## Mus musculus Wdr4 tRNA (guanine-N(7)-)-methyltransferase non-catalytic subunit WDR4

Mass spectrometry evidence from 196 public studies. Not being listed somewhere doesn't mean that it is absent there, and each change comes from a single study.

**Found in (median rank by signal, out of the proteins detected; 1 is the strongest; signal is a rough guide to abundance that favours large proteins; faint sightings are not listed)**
• Paneth cells: no. 230 of 4600 (1 study)
• Paneth cells (Mus musculus with Salmonella enterica): no. 250 of 4600 (1 study)
• MIN6 cells: no. 380 of 8300 (1 study)
• muscle satellite cells: no. 950 of 2700 (1 study)
• activated CD4+ T cells: no. 1300 of 4600 (2 studies, 970 to 1600)
• B16-F10 cells: no. 1800 of 7400 (1 study)
• pancreatic cancer organoids: no. 1500 of 5100 (1 study)
• neuroblastoma tumor: no. 2100 of 8200 (2 studies, 1600 to 2700)
• cancer-associated fibroblasts: no. 1800 of 5500 (1 study)
• muscle stem cells: no. 2100 of 6900 (1 study)
• C2C12 myoblasts: no. 1100 of 1700 (1 study)
• head: no. 2000 of 5800 (1 study)
• N9 microglia: no. 2100 of 6300 (1 study)
• NSC-34 cells: no. 2100 of 6300 (1 study)
• small cell lung cancer cells: no. 2100 of 5700 (1 study)
• cytotoxic T cells: no. 2300 of 6600 (5 studies, 1500 to 3300)
• retinal progenitor cells: no. 1900 of 4700 (1 study)
• embryo: no. 2200 of 5700 (1 study)
• BV-2 cells: no. 2500 of 7100 (2 studies, 2200 to 2800)
• posterior presomitic mesoderm: no. 2500 of 7400 (1 study)
• MH22a cells: no. 2400 of 6300 (1 study)
• activated B cells: no. 2700 of 7800 (2 studies, 2200 to 3100)
• somites: no. 2600 of 7500 (1 study)
• preCFU-E bone marrow progenitors: no. 2000 of 4400 (1 study)
• anterior presomitic mesoderm: no. 2700 of 7500 (1 study)
• naive CD4+ T cells: no. 2000 of 4200 (2 studies, 1500 to 2600)
• spleen T cells: no. 1800 of 3300 (1 study)
• blood progenitor cells: no. 2900 of 8300 (1 study)
• Hepa 1-6 cells: no. 2900 of 7800 (1 study)
• E0771 cells: no. 2600 of 6000 (1 study)
• lymph node T cells: no. 2900 of 7000 (1 study)
• kidney medullary cells: no. 2300 of 4200 (1 study)
• preMegE bone marrow progenitors: no. 2300 of 4200 (1 study)
• T cells: no. 2700 of 5700 (2 studies)
• CD8+ T cells: no. 3000 of 6700 (11 studies, middle half 2500 to 3000)
• LLC cells: no. 2700 of 5500 (1 study)
• Pfa1 cells: no. 2300 of 4100 (1 study)
• embryonic fibroblasts: no. 2900 of 6500 (15 studies, middle half 2200 to 3700)
• NCU10K cells: no. 2200 of 3600 (1 study)
• NIH-3T3 cells: no. 3000 of 6800 (3 studies, 2600 to 4000)
• spermatocytes: no. 3100 of 7000 (1 study)
• neural stem cells: no. 3000 of 6000 (2 studies, 1800 to 4100)
• CLU177 cells: no. 2500 of 4100 (1 study)
• spermatogonia: no. 3300 of 7300 (1 study)
• spleen B cells: no. 3000 of 5900 (2 studies, 2600 to 3400)
• brown adipose tissue: no. 3500 of 7900 (1 study)
• embryonic stem cells: no. 2900 of 5300 (20 studies, middle half 2700 to 3200)
• IMG microglial cells: no. 3500 of 7700 (2 studies, 3200 to 3800)
• iKras PDAC cells: no. 2900 of 5100 (1 study)
• lung: no. 3200 of 6300 (3 studies, 2700 to 6500)
• osteoclasts: no. 2400 of 3400 (1 study)
• gastruloids: no. 2900 of 5000 (1 study)
• fibroblasts: no. 3300 of 6400 (2 studies, 2700 to 3900)
• ML-1 cells: no. 3500 of 7000 (1 study)
• MutuDC cells: no. 3400 of 6400 (1 study)
• T-cell blasts: no. 2700 of 4100 (1 study)
• colon epithelial cells: no. 3300 of 6200 (2 studies, 2000 to 4700)
• Th2 cells: no. 3600 of 7200 (2 studies, 3200 to 4000)
• Ba/F3 cells: no. 3200 of 5700 (1 study)
• testis: no. 4000 of 8900 (2 studies, 4000 to 4100)
• immortalized bone marrow-derived macrophages: no. 3200 of 5400 (2 studies, 2800 to 3600)
• intestinal organoids: no. 3200 of 5300 (2 studies, 3100 to 3200)
• CD4+ T cells: no. 3700 of 7100 (6 studies, 3000 to 4300)
• mast cells: no. 3600 of 6600 (1 study)
• colon: no. 4300 of 9400 (2 studies, 3600 to 5000)
• spinal cord neural stem cells: no. 3300 of 5400 (1 study)
• lung adenocarcinoma cells: no. 3300 of 5500 (1 study)
• C2C12 cells: no. 3500 of 6100 (2 studies, 2900 to 4100)
• ovary: no. 3700 of 6900 (2 studies, 3600 to 3900)
• naive CD8+ T cells: no. 3100 of 4700 (2 studies, 2700 to 3500)
• neocortex: no. 3200 of 5100 (1 study)
• retina: no. 3900 of 7300 (3 studies, 3300 to 4900)
• blood myeloid cells: no. 3600 of 6000 (1 study)
• B cells: no. 3800 of 6800 (2 studies, 3600 to 4000)
• mIMCD-3 cells: no. 3300 of 5100 (2 studies, 3100 to 3500)
• spleen: no. 4200 of 8200 (6 studies, 3700 to 5400)
• subcutaneous adipose tissue: no. 4300 of 8700 (1 study)
• tenocytes: no. 3700 of 6200 (1 study)
• liver: no. 4300 of 8600 (5 studies, 2000 to 5600)
• visceral adipose tissue: no. 4400 of 8700 (1 study)
• pluripotent stem cells: no. 3900 of 7000 (1 study)
• embryonic cerebral cortex: no. 3500 of 5300 (1 study)
• LM3 cells: no. 3600 of 5800 (1 study)
• primary myoblasts: no. 3700 of 6000 (1 study)
• large intestine: no. 4100 of 7300 (1 study)
• blastocyst: no. 3400 of 5100 (2 studies, 2800 to 4000)
• thymus: no. 4300 of 7900 (2 studies, 3900 to 4700)
• RAW264.7 cells: no. 3700 of 5700 (2 studies, 3100 to 4200)
• round spermatids: no. 3800 of 6100 (2 studies, 3100 to 4500)
• small intestine epithelium: no. 3400 of 4900 (1 study)
• B16 cells: no. 3600 of 5600 (1 study)
• pancreatic cancer cells: no. 4100 of 7100 (1 study)
• cortical neurons: no. 3800 of 6200 (2 studies, 3400 to 4200)
• spinal cord macrophages: no. 4400 of 8400 (1 study)
• microglia: no. 4200 of 7400 (3 studies, 4000 to 4600)
• primary neurons: no. 4700 of 9200 (1 study)
• immortalized macrophages: no. 3500 of 4900 (1 study)
• cardiac outflow tract: no. 3900 of 6200 (1 study)
• γδT17 cells: no. 3900 of 6100 (1 study)
• stomach: no. 4400 of 7700 (3 studies, 2900 to 5800)
• hippocampus: no. 4200 of 6800 (3 studies, 2000 to 4800)
• Neuro-2a cells: no. 4300 of 7200 (2 studies, 3300 to 5200)
• bone marrow: no. 4500 of 7600 (2 studies, 3600 to 5400)
• peritoneal macrophages: no. 4200 of 6800 (1 study)
• small intestine: no. 4300 of 6900 (1 study)
• cortex: no. 4200 of 6700 (1 study)
• AML cells: no. 3900 of 5600 (1 study)
• glomeruli: no. 5200 of 9700 (1 study)
• podocytes: no. 4500 of 7400 (1 study)
• spinal cord stem cell cultures: no. 4600 of 7700 (1 study)
• striatum: no. 4700 of 7800 (1 study)
• cortical astrocytes: no. 4300 of 6500 (1 study)
• ileum: no. 4200 of 6100 (1 study)
• cerebral cortex: no. 4500 of 6900 (2 studies)
• embryo head: no. 4800 of 7400 (1 study)
• kidney: no. 4800 of 7400 (2 studies, 4200 to 5400)
• pancreas: no. 4800 of 7400 (2 studies, 4300 to 5400)
• bone marrow-derived macrophages: no. 5000 of 7800 (3 studies, 3900 to 5200)
• hepatoma cells: no. 5300 of 8600 (1 study)
• intestine: no. 5300 of 8000 (1 study)

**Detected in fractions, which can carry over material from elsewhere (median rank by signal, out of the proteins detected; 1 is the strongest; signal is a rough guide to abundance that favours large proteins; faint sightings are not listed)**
• pluripotent stem cells, chromatin: no. 1500 of 5600 (1 study)

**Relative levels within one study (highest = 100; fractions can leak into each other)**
• BV-2 cells 100, microglia 24, cultured microglia 2
• hippocampus 100, cerebellum 86, cerebral cortex 21
• fractions of neural stem cells: cytosol 100, whole 44, nucleus 11

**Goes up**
• mouse oocytes and preimplantation embryos | 8-cell embryo vs 4-cell embryo | quantified only in 8-cell (n=3)
• primary B cells from mouse lymph nodes, activated in culture | LPS + IL-4 stimulation vs naive | 2.5× (n=3)
• primary B cells from mouse lymph nodes | activated vs naive | 2× (n=3)
• CD19+ B cells sorted from lymph nodes of adult C57BL/6 mice | LPS and IL-4 (24 h) vs naive | 1.7× (n=3)
• B cells purified from lymph nodes of adult C57BL/6 mice | anti-IgM (40 h) vs naive | 2.2× (n=3)
• B cells purified from lymph nodes of adult C57BL/6 mice | anti-IgM + anti-CD40 (40 h) vs naive | 2.4× (n=3)
• B cells purified from lymph nodes of adult C57BL/6 mice | anti-IgM + anti-CD40 + IL-4 (40 h) vs naive | 2.1× (n=3)
• B cells purified from lymph nodes of adult C57BL/6 mice | anti-IgM + IL-4 (40 h) vs naive | 1.5× (n=3)
• blastocysts from C57BL/6J female x PWK/PhJ male mice, cultured in vitro from 8-cell embryos vs full-grown oocytes of C57BL/6J female mice | blastocyst vs full-grown oocyte | quantified only in Blastocyst (n=2)
• mouse embryonic fibroblasts and early iPSC colonies during reprogramming with Yamanaka factors | day 3 vs day 0 of reprogramming, wild-type | 1.6× (n=3)
• mouse embryonic fibroblasts and early iPSC colonies during reprogramming with Yamanaka factors | day 3 vs day 0 of reprogramming, CYLD-deficient | 1.9× (n=3)
• mouse embryonic stem cell-derived gastruloids | 72 h vs 0 h | 1.7× (n=3)
• mouse embryonic stem cell-derived gastruloids | 96 h vs 0 h | 1.6× (n=3)
• mouse embryonic stem cell-derived gastruloids | 120 h vs 0 h | 1.7× (n=3)
• liver of mice | liver-specific Lonp1 knockout vs wild type | 2× (n=3)
• mouse MBEC4 brain microvascular endothelial cells | low arginine vs normal arginine medium, both with DMSO | 1.6× (n=3)
• allograft tumors of mouse melanoma cells grown in C57BL/6 mice | Ndufs4 knockout vs non-targeting control | 1.4× (n=4)
• naive CD4+ T cells purified from spleens of mice | 24 h activation with anti-CD3/CD28 vs resting, young mice | 1.7× (n=3)
• mouse NIH/3T3 fibroblasts | cycloheximide vs control | 1.6× (n=4)

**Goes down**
• splenic follicular B cells from mice, sorted and activated in culture with anti-IgM and IL-4 for 24 h | Myc knockout vs control | 1.7× (n=3)
• brain of C57BL/6J mice | 4 weeks vs 1 week of age | 1.5× (n=9)
• mouse embryonic fibroblasts and early iPSC colonies during reprogramming with Yamanaka factors | CYLD-deficient vs wild-type, day 3 of reprogramming | 2.1× (n=3)
• mouse embryonic fibroblasts and early iPSC colonies during reprogramming with Yamanaka factors | CYLD-deficient vs wild-type, day 4 of reprogramming | 1.9× (n=3)
• mouse Hepa1-6 hepatoma cells | 6-AN/Cys@ZIF-8 (24 h) vs untreated | 1.5× (n=4)
• kidney of C57BL/6J mice | 4 weeks vs 1 week of age | 1.5× (n=10)
• cultured primary mouse mast cells | IgE and IL-33 vs untreated | 1.5× (n=4)
• cultured primary mouse mast cells | IL-4 and IL-33 vs untreated | 1.8× (n=4)
• cultured primary mouse mast cells | IgE, IL-4 and IL-33 vs untreated | 1.8× (n=4)
• mouse MH22a hepatoma cells | tirapazamine-resistant subline (kept in 5 µM tirapazamine) vs parental line | 1.3× (n=3)
• neocortex lysate of CD-1 mice | E15.5 vs E14 | 1.8× (n=3)
• oocytes isolated from mouse ovaries | postnatal day 5 vs day 2 | 2.1× (n=6)
• subcutaneous white adipose tissue of male C57BL/6J mice | cold (5 °C) vs thermoneutral (30 °C), 3 weeks | quantified only in sWAT thermoneutral (n=5)

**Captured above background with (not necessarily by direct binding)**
• Cplx4 peptide affinity purifications from detergent extracts of adult mouse retina | wild-type Cplx4 peptide pull-down vs SNARE-binding-deficient mutant Cplx4 peptide pull-down | 2.3× (n=6, technical repeats)

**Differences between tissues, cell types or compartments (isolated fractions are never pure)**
• mouse neural stem cells | nucleus vs whole cell input | 3.9× lower (n=4)
• mouse neural stem cells | nucleus vs cytosol | 9.2× lower (n=4)

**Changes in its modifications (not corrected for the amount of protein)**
• S392 phosphorylation (Q9EP82): liver of mice | long-acting glucagon analogue vs vehicle, chow diet | 2.5× lower (n=4)
• S397 phosphorylation (Q9EP82): liver of mice | long-acting glucagon analogue vs vehicle, chow diet | 1.8× lower (n=4)
• T48 phosphorylation (Q9EP82): ULK1/ULK2 double knockout mouse embryonic fibroblasts | HBSS starvation (1 h) vs fed DMEM, in ULK1-re-expressing cells | 1.7× higher (n=5)